CAR 9:1

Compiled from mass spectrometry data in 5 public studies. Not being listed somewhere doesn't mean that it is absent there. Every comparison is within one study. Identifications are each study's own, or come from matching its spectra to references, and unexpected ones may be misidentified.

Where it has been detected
blood plasma (Homo sapiens): 1 study
epididymal adipose tissue (Mus musculus): 1 study
cerebral cortex (Mus musculus): 1 study
liver (Mus musculus): 1 study
skeletal muscle (Mus musculus): 1 study
blood plasma (Rattus norvegicus): 1 study

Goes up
urine of adult human donors | Alport syndrome vs diabetic kidney disease | 1.8x (n=15)